**Tmem161b Transmembrane protein 161B, Mus musculus**

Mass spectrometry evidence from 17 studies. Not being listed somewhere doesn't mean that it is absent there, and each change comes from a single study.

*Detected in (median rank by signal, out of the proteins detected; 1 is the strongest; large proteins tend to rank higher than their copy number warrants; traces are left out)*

- pelvis — #1500 of 6100 (1 study)
- calvaria — #1300 of 4600 (1 study)
- femur — #1500 of 6200 (1 study)
- forearm bone — #1600 of 6400 (1 study)
- MIN6 cells — #2800 of 8300 (1 study)
- gastric epithelial cells — #2200 of 4400 (1 study)
- hepatoma cells — #3700 of 8600 (1 study)
- Neuro-2a cells — #3900 of 7200 (2 studies, 3100 to 4700)
- colon epithelial cells — #4100 of 7700 (1 study)
- hippocampus — #4000 of 6800 (1 study)
- stomach — #4300 of 7400 (2 studies)
- cortex — #4100 of 6700 (1 study)
- BV-2 cells — #4900 of 8100 (1 study)
- primary neurons — #5700 of 9200 (1 study)
- testis — #5700 of 8400 (1 study)

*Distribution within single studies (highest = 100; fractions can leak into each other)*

- fractions of 4T1 cells: motile vesicles 100, 2800 g pellet 60, small extracellular vesicles 59, large extracellular vesicles 22, down to blebbisomes 20

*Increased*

- adenine-induced chronic kidney disease vs control diet, both vehicle-treated, in tibial bone marrow of adult male C57BL/6JCrl mice: 2.1× (n=5)
- zygotene vs leptotene spermatocytes, in sorted male germ cells from mouse testis: 3.5× (n=3)

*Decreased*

- high-fat diet vs normal chow diet, in liver of mice: 1.7× (n=8)

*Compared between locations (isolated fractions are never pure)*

- MoVes vs small EVs, in extracellular vesicles from mouse 4T1 breast cancer cells: 1.6× higher (n=3)
- MoVes vs large EVs, in extracellular vesicles from mouse 4T1 breast cancer cells: 3.8× higher (n=3)